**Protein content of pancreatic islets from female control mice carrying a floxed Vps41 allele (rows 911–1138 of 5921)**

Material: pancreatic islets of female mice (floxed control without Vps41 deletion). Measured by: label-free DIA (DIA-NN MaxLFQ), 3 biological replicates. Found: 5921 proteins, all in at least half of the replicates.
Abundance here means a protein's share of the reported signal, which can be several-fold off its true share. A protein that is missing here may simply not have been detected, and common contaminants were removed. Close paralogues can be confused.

| rank | gene name | name | amount (%) |
| --- | --- | --- | --- |
| 911 | H2ac21 | Histone H2A type 2-B | 0.018 |
| 912 | Qsox1 | Sulfhydryl oxidase 1 | 0.018 |
| 913 | Uqcrh | Cytochrome b-c1 complex subunit 6, mitochondrial | 0.018 |
| 914 | Mesd | LRP chaperone MESD | 0.018 |
| 915 | Anp32e | Acidic leucine-rich nuclear phosphoprotein 32 family member E | 0.018 |
| 916 | Eif3k | Eukaryotic translation initiation factor 3 subunit K | 0.018 |
| 917 | Nudt5 | ADP-sugar pyrophosphatase | 0.018 |
| 918 | Tpm4 | Tropomyosin alpha-4 chain | 0.018 |
| 919 | Hid1 | Protein HID1 | 0.018 |
| 920 | Prmt1 | Protein arginine N-methyltransferase 1 | 0.018 |
| 921 | Nars1 | Asparagine--tRNA ligase, cytoplasmic | 0.018 |
| 922 | Guk1 | Guanylate kinase | 0.017 |
| 923 | Ola1 | Obg-like ATPase 1 | 0.017 |
| 924 | Hexa | Beta-hexosaminidase subunit alpha | 0.017 |
| 925 | Sec24c | Sec24-related gene family, member C (S. cerevisiae) | 0.017 |
| 926 | Slc7a14 | Solute carrier family 7 member 14 | 0.017 |
| 927 | Emilin1 | EMILIN-1 | 0.017 |
| 928 | Vil1 | Villin-1 | 0.017 |
| 929 | Rnpep | Aminopeptidase B | 0.017 |
| 930 | Nap1l4 | Nucleosome assembly protein 1-like 4 | 0.017 |
| 931 | Sar1b | Small COPII coat GTPase SAR1B | 0.017 |
| 932 | Iars1 | Isoleucine--tRNA ligase, cytoplasmic | 0.017 |
| 933 | Srm | Spermidine synthase | 0.017 |
| 934 | Mccc1 | Methylcrotonoyl-CoA carboxylase subunit alpha, mitochondrial | 0.017 |
| 935 | Ndufb3 | NADH dehydrogenase [ubiquinone] 1 beta subcomplex subunit 3 | 0.017 |
| 936 | Gmds | GDP-mannose 4,6 dehydratase | 0.017 |
| 937 | Stx12 | Syntaxin-12 | 0.017 |
| 938 | Mecp2 | Methyl-CpG-binding protein 2 | 0.017 |
| 939 | Ssb | Lupus La protein homolog | 0.017 |
| 940 | Lypla1 | Acyl-protein thioesterase 1 | 0.017 |
| 941 | Vps35 | Vacuolar protein sorting-associated protein 35 | 0.017 |
| 942 | Sptbn1 | Spectrin beta chain, non-erythrocytic 1 | 0.017 |
| 943 | Atp6v1h | V-type proton ATPase subunit H | 0.017 |
| 944 | Ubqln2 | Ubiquilin-2 | 0.017 |
| 945 | Dnm1/Dnm2/Dnm3 | Dynamin-1 | 0.017 |
| 946 | Acad10 | Acyl-CoA dehydrogenase family member 10 | 0.017 |
| 947 | Sdr39u1 | Epimerase family protein SDR39U1 | 0.017 |
| 948 | Cap1 | Adenylyl cyclase-associated protein 1 | 0.017 |
| 949 | Akr1c19 | Aldo-keto reductase family 1, member C19 | 0.017 |
| 950 | Sfxn3 | Sideroflexin-3 | 0.017 |
| 951 | Gmps | GMP synthase [glutamine-hydrolyzing] | 0.017 |
| 952 | Ndufb1 | NADH dehydrogenase [ubiquinone] 1 beta subcomplex subunit 1 | 0.017 |
| 953 | Gnaq | Guanine nucleotide-binding protein G(q) subunit alpha | 0.017 |
| 954 | Tcea1 | Transcription elongation factor A protein 1 | 0.017 |
| 955 | Sf1 | Splicing factor 1 | 0.017 |
| 956 | Actr3b/Actr3 | Actin-related protein 3B | 0.017 |
| 957 | Bphl | Serine hydrolase BPHL | 0.017 |
| 958 | Ap2m1 | AP-2 complex subunit mu | 0.017 |
| 959 | Aldh2 | Aldehyde dehydrogenase, mitochondrial | 0.017 |
| 960 | Kif5b | Kinesin-1 heavy chain | 0.017 |
| 961 | Acaa1a | 3-ketoacyl-CoA thiolase A, peroxisomal | 0.016 |
| 962 | Tom1l2 | TOM1-like protein 2 | 0.016 |
| 963 | Ptma | Prothymosin alpha | 0.016 |
| 964 | Ptbp3 | Polypyrimidine tract-binding protein 3 | 0.016 |
| 965 | Tfg | TFG protein | 0.016 |
| 966 | Psmd13 | 26S proteasome non-ATPase regulatory subunit 13 | 0.016 |
| 967 | Eci1 | Enoyl-CoA delta isomerase 1, mitochondrial | 0.016 |
| 968 | Ergic1 | Endoplasmic reticulum-Golgi intermediate compartment protein 1 | 0.016 |
| 969 | Nagk | N-acetyl-D-glucosamine kinase | 0.016 |
| 970 | Ndufb6 | NADH dehydrogenase [ubiquinone] 1 beta subcomplex subunit 6 | 0.016 |
| 971 | Ociad1 | OCIA domain-containing protein 1 | 0.016 |
| 972 | Gcdh | Glutaryl-CoA dehydrogenase, mitochondrial | 0.016 |
| 973 | Tomm70 | Mitochondrial import receptor subunit TOM70 | 0.016 |
| 974 | Snx12 | Sorting nexin-12 | 0.016 |
| 975 | Ptbp2 | Polypyrimidine tract-binding protein 2 | 0.016 |
| 976 | Pfkfb2 | 6-phosphofructo-2-kinase/fructose-2,6-bisphosphatase 2 | 0.016 |
| 977 | Sap18 | Histone deacetylase complex subunit SAP18 | 0.016 |
| 978 | Fahd2a | Oxaloacetate tautomerase Fahd2a, mitochondrial | 0.016 |
| 979 | Eif2s2 | Eukaryotic translation initiation factor 2 subunit 2 | 0.016 |
| 980 | Dhrs4 | Dehydrogenase/reductase SDR family member 4 | 0.016 |
| 981 | Cad | Multifunctional protein CAD | 0.016 |
| 982 | Myef2 | Myelin expression factor 2 | 0.016 |
| 983 | Ddx17 | Probable ATP-dependent RNA helicase DDX17 | 0.016 |
| 984 | Tpd52l2 | Tumor protein D54 | 0.016 |
| 985 | Uap1l1 | UDP-N-acetylhexosamine pyrophosphorylase-like protein 1 | 0.016 |
| 986 | Psmd4 | 26S proteasome non-ATPase regulatory subunit 4 | 0.016 |
| 987 | Rpl22l1 | Ribosomal protein eL22-like 1 | 0.016 |
| 988 | Slc37a4 | Solute carrier family 37 (glucose-6-phosphate transporter), member 4 | 0.016 |
| 989 | Rbm14 | RNA-binding protein 14 | 0.016 |
| 990 | Ndufb9 | NADH dehydrogenase [ubiquinone] 1 beta subcomplex subunit 9 | 0.016 |
| 991 | Scp2 | Sterol carrier protein 2 | 0.016 |
| 992 | Clic1 | Chloride intracellular channel protein 1 | 0.016 |
| 993 | Eif3e | Eukaryotic translation initiation factor 3 subunit E | 0.016 |
| 994 | Sec23a | Protein transport protein Sec23A | 0.016 |
| 995 | Prpf19 | Pre-mRNA-processing factor 19 | 0.016 |
| 996 | Ndufa9 | NADH dehydrogenase [ubiquinone] 1 alpha subcomplex subunit 9, mitochondrial | 0.016 |
| 997 | Anpep | Aminopeptidase N | 0.016 |
| 998 | Sec23ip | SEC23-interacting protein | 0.016 |
| 999 | Pycr3 | Pyrroline-5-carboxylate reductase 3 | 0.016 |
| 1000 | Rpl36a | Large ribosomal subunit protein eL42 | 0.016 |
| 1001 | Scfd1 | Sec1 family domain-containing protein 1 | 0.016 |
| 1002 | Vdac3 | Non-selective voltage-gated ion channel VDAC3 | 0.016 |
| 1003 | Ier3ip1 | Immediate early response 3-interacting protein 1 | 0.016 |
| 1004 | Eif3g | Eukaryotic translation initiation factor 3 subunit G | 0.016 |
| 1005 | Denr | Density-regulated protein | 0.016 |
| 1006 | Col6a2 | Collagen alpha-2(VI) chain | 0.016 |
| 1007 | Derl1 | Derlin-1 | 0.015 |
| 1008 | Ide | Insulin-degrading enzyme | 0.015 |
| 1009 | Hnrnph2 | Heterogeneous nuclear ribonucleoprotein H2 | 0.015 |
| 1010 | Srsf6 | Serine/arginine-rich splicing factor 6 | 0.015 |
| 1011 | Sar1a | Small COPII coat GTPase SAR1A | 0.015 |
| 1012 | Srprb | Signal recognition particle receptor subunit beta | 0.015 |
| 1013 | Matr3 | Matrin-3 | 0.015 |
| 1014 | Psmd8 | 26S proteasome non-ATPase regulatory subunit 8 | 0.015 |
| 1015 | Ube2d1 | Ubiquitin-conjugating enzyme E2 D1 | 0.015 |
| 1016 | Pcmt1 | Protein-L-isoaspartate(D-aspartate) O-methyltransferase | 0.015 |
| 1017 | Twsg1 | Twisted gastrulation protein homolog 1 | 0.015 |
| 1018 | Fkbp9 | Peptidyl-prolyl cis-trans isomerase FKBP9 | 0.015 |
| 1019 | Tsn | Translin | 0.015 |
| 1020 | Napg | Gamma-soluble NSF attachment protein | 0.015 |
| 1021 | Dhx15 | ATP-dependent RNA helicase DHX15 | 0.015 |
| 1022 | Arl3 | ADP-ribosylation factor-like protein 3 | 0.015 |
| 1023 | Cirbp | Cold-inducible RNA-binding protein | 0.015 |
| 1024 | Ipo5 | Importin-5 | 0.015 |
| 1025 | Set | Protein SET | 0.015 |
| 1026 | Dpm1 | Dolichol-phosphate mannosyltransferase subunit 1 | 0.015 |
| 1027 | Lyplal1 | Lysophospholipase-like protein 1 | 0.015 |
| 1028 | Man2b1 | Lysosomal alpha-mannosidase | 0.015 |
| 1029 | Ctnna1 | Catenin alpha-1 | 0.015 |
| 1030 | Elob | Elongin-B | 0.015 |
| 1031 | Yars1 | Tyrosine--tRNA ligase, cytoplasmic | 0.015 |
| 1032 | Rtcb | RNA-splicing ligase RtcB homolog | 0.015 |
| 1033 | Creg1 | Protein CREG1 | 0.015 |
| 1034 | Psmd1 | 26S proteasome non-ATPase regulatory subunit 1 | 0.015 |
| 1035 | Prkar2b | cAMP-dependent protein kinase type II-beta regulatory subunit | 0.015 |
| 1036 | Sorbs2 | Sorbin and SH3 domain-containing protein 2 | 0.015 |
| 1037 | Cmbl | Carboxymethylenebutenolidase homolog | 0.015 |
| 1038 | Ahsa1 | Activator of 90 kDa heat shock protein ATPase homolog 1 | 0.015 |
| 1039 | Psme2 | Proteasome activator complex subunit 2 | 0.015 |
| 1040 | Fam20b | Glycosaminoglycan xylosylkinase | 0.015 |
| 1041 | Ncln | BOS complex subunit NCLN | 0.015 |
| 1042 | Vta1 | Vacuolar protein sorting-associated protein VTA1 homolog | 0.015 |
| 1043 | Gpc4 | Glypican-4 | 0.015 |
| 1044 | Lypla2 | Acyl-protein thioesterase 2 | 0.015 |
| 1045 | Apeh | Acylamino-acid-releasing enzyme | 0.015 |
| 1046 | Ncald | Neurocalcin-delta | 0.015 |
| 1047 | Czib | CXXC motif containing zinc binding protein | 0.015 |
| 1048 | Vwa5b2 | von Willebrand factor A domain-containing protein 5B2 | 0.015 |
| 1049 | Ddx6 | Probable ATP-dependent RNA helicase DDX6 | 0.015 |
| 1050 | Scarb2 | Lysosome membrane protein 2 | 0.015 |
| 1051 | Aldh5a1 | Succinate-semialdehyde dehydrogenase, mitochondrial | 0.015 |
| 1052 | Acot2 | Acyl-coenzyme A thioesterase 2, mitochondrial | 0.015 |
| 1053 | Pgd | 6-phosphogluconate dehydrogenase, decarboxylating | 0.015 |
| 1054 | Zmpste24 | CAAX prenyl protease 1 homolog | 0.015 |
| 1055 | Psip1 | PC4 and SFRS1-interacting protein | 0.015 |
| 1056 | Pdyn | Preprodynorphin (Prodynorphin) (Proenkephalin-B) | 0.015 |
| 1057 | Pcbd2 | Pterin-4-alpha-carbinolamine dehydratase 2 | 0.015 |
| 1058 | Ndufa7 | NADH dehydrogenase [ubiquinone] 1 alpha subcomplex subunit 7 | 0.014 |
| 1059 | Ilf3 | Interleukin enhancer-binding factor 3 | 0.014 |
| 1060 | Ptpn11 | Tyrosine-protein phosphatase non-receptor type 11 | 0.014 |
| 1061 | Timm13 | Mitochondrial import inner membrane translocase subunit Tim13 | 0.014 |
| 1062 | Cyc1 | Cytochrome c1, heme protein, mitochondrial | 0.014 |
| 1063 | Tpm2 | Tropomyosin beta chain | 0.014 |
| 1064 | Lsm4 | U6 snRNA-associated Sm-like protein LSm4 | 0.014 |
| 1065 | Itgb1 | Integrin beta-1 | 0.014 |
| 1066 | Coro1b | Coronin-1B | 0.014 |
| 1067 | Acbd3 | Golgi resident protein GCP60 | 0.014 |
| 1068 | Srsf9 | Serine/arginine-rich splicing factor 9 | 0.014 |
| 1069 | Eif3i | Eukaryotic translation initiation factor 3 subunit I | 0.014 |
| 1070 | Hsph1 | Heat shock protein 105 kDa | 0.014 |
| 1071 | Dnaja3 | DnaJ homolog subfamily A member 3, mitochondrial | 0.014 |
| 1072 | Kars1 | Lysine--tRNA ligase | 0.014 |
| 1073 | Ruvbl2 | RuvB-like 2 | 0.014 |
| 1074 | Cars1 | Cysteine--tRNA ligase, cytoplasmic | 0.014 |
| 1075 | Eif4h | Eukaryotic translation initiation factor 4H | 0.014 |
| 1076 | Nt5c | 5'(3')-deoxyribonucleotidase, cytosolic type | 0.014 |
| 1077 | Pcnp | PEST proteolytic signal-containing nuclear protein | 0.014 |
| 1078 | Eif2s3x | Eukaryotic translation initiation factor 2 subunit 3, X-linked | 0.014 |
| 1079 | Psmd2 | 26S proteasome non-ATPase regulatory subunit 2 | 0.014 |
| 1080 | Gps1 | COP9 signalosome complex subunit 1 | 0.014 |
| 1081 | Lsm8 | U6 snRNA-associated Sm-like protein LSm8 | 0.014 |
| 1082 | Tln1 | Talin-1 | 0.014 |
| 1083 | Ddb1 | DNA damage-binding protein 1 | 0.014 |
| 1084 | Gls | Glutaminase kidney isoform, mitochondrial | 0.014 |
| 1085 | Prkar1b | cAMP-dependent protein kinase type I-beta regulatory subunit | 0.014 |
| 1086 | Mtarc2 | Mitochondrial amidoxime reducing component 2 | 0.014 |
| 1087 | Gmpr | GMP reductase 1 | 0.014 |
| 1088 | Ppm1l | Protein phosphatase 1L | 0.014 |
| 1089 | Atl3 | Atlastin-3 | 0.014 |
| 1090 | Tf | Serotransferrin | 0.014 |
| 1091 | Capns1 | Calpain small subunit 1 | 0.014 |
| 1092 | Pdcd5 | Programmed cell death protein 5 | 0.014 |
| 1093 | Snrpf | Small nuclear ribonucleoprotein F | 0.014 |
| 1094 | Mia2 | Melanoma inhibitory activity protein 2 | 0.014 |
| 1095 | Khdrbs1 | KH domain-containing, RNA-binding, signal transduction-associated protein 1 | 0.014 |
| 1096 | Pfdn2 | Prefoldin subunit 2 | 0.014 |
| 1097 | Ctnnd1 | Catenin delta-1 | 0.014 |
| 1098 | Rbbp4/Rbbp7 | Histone-binding protein RBBP4 | 0.014 |
| 1099 | Mcts1 | Malignant T-cell-amplified sequence 1 | 0.014 |
| 1100 | Mtpn | Myotrophin | 0.014 |
| 1101 | Tmx3 | Protein disulfide-isomerase TMX3 | 0.014 |
| 1102 | Cisd2 | CDGSH iron-sulfur domain-containing protein 2 | 0.014 |
| 1103 | Pfas | Phosphoribosylformylglycinamidine synthase | 0.014 |
| 1104 | Lars1 | Leucine--tRNA ligase, cytoplasmic | 0.014 |
| 1105 | Fasn | Fatty acid synthase | 0.014 |
| 1106 | Septin7 | Septin-7 | 0.014 |
| 1107 | Cdk5rap3 | CDK5 regulatory subunit-associated protein 3 | 0.014 |
| 1108 | Ubfd1 | Ubiquitin domain-containing protein UBFD1 | 0.014 |
| 1109 | Gphn | Gephyrin | 0.014 |
| 1110 | Bpnt2 | Golgi-resident adenosine 3',5'-bisphosphate 3'-phosphatase | 0.014 |
| 1111 | Apex1 | DNA repair nuclease/redox regulator APEX1 | 0.014 |
| 1112 | Clpp | ATP-dependent Clp protease proteolytic subunit, mitochondrial | 0.014 |
| 1113 | Ahnak | AHNAK nucleoprotein (desmoyokin) | 0.014 |
| 1114 | Myo6 | Unconventional myosin-VI | 0.014 |
| 1115 | Cdh2 | Cadherin-2 | 0.014 |
| 1116 | Mtdh | Protein LYRIC | 0.014 |
| 1117 | Psmd6 | 26S proteasome non-ATPase regulatory subunit 6 | 0.014 |
| 1118 | Tmem63a | Mechanosensitive cation channel TMEM63A | 0.014 |
| 1119 | Dcps | m7GpppX diphosphatase | 0.013 |
| 1120 | Farsb | Phenylalanine--tRNA ligase beta subunit | 0.013 |
| 1121 | Tmem33 | Transmembrane protein 33 | 0.013 |
| 1122 | Scamp3 | Secretory carrier-associated membrane protein 3 | 0.013 |
| 1123 | Rbm39 | RNA-binding protein 39 | 0.013 |
| 1124 | Sgpl1 | Sphingosine-1-phosphate lyase 1 | 0.013 |
| 1125 | Purb | Transcriptional regulator protein Pur-beta | 0.013 |
| 1126 | Rab6a | Ras-related protein Rab-6A | 0.013 |
| 1127 | Hspa13 | Heat shock 70 kDa protein 13 | 0.013 |
| 1128 | Twf1 | Twinfilin-1 | 0.013 |
| 1129 | Acyp1 | Acylphosphatase-1 | 0.013 |
| 1130 | Arsb | Arylsulfatase B | 0.013 |
| 1131 | Etf1 | Eukaryotic peptide chain release factor subunit 1 | 0.013 |
| 1132 | Pdcd10 | Programmed cell death protein 10 | 0.013 |
| 1133 | Cmas | N-acylneuraminate cytidylyltransferase | 0.013 |
| 1134 | Hspa1l/Hspa1b/Hspa1a | Heat shock 70 kDa protein 1-like | 0.013 |
| 1135 | Npepl1 | Probable aminopeptidase NPEPL1 | 0.013 |
| 1136 | Lonp1 | Lon protease homolog, mitochondrial | 0.013 |
| 1137 | Mtnd1 | NADH-ubiquinone oxidoreductase chain 1 | 0.013 |
| 1138 | Smap2 | Stromal membrane-associated protein 2 | 0.013 |